Title: Bacillus subtilis yxaB (General stress protein 30) [P42101]

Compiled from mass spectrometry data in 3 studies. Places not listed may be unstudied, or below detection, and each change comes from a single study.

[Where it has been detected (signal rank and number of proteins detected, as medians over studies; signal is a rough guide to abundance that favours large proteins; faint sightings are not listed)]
• cultured cells  #1400 of 2200 (1 study)
• pellicle biofilm  #1600 of 2500 (1 study)

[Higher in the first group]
• Bacillus subtilis PY79 wild-type cells | 3% ethanol (60 min) vs untreated | quantified only in WT ethanol (n=3)
• Bacillus subtilis PY79 cells with clean deletion of rsbRA-rsbS and all other stressosome components | 3% ethanol (60 min) vs untreated, in stressosome deletion strain | quantified only in Deletion ethanol (n=3)
• Bacillus subtilis PY79 cells with stop codons in rsbRA and rsbS and deletion of other stressosome components | 3% ethanol (60 min) vs untreated, in rsbRA/rsbS stop-codon strain | quantified only in Stop ethanol (n=3)
• Bacillus subtilis cultures grown in LB medium at 37 °C | 15 min at 54 °C vs before heat shock, wild type | 2.9× (n=3)
• Bacillus subtilis cultures grown in LB medium at 37 °C | 30 min at 54 °C vs before heat shock, wild type | 3.1× (n=3)

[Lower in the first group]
• pellicle biofilm of Bacillus subtilis NCIB 3610 | 20 h vs 8 h of biofilm growth | 9.6× (n=3)
• pellicle biofilm of Bacillus subtilis NCIB 3610 | 32 h vs 8 h of biofilm growth | 7.7× (n=3)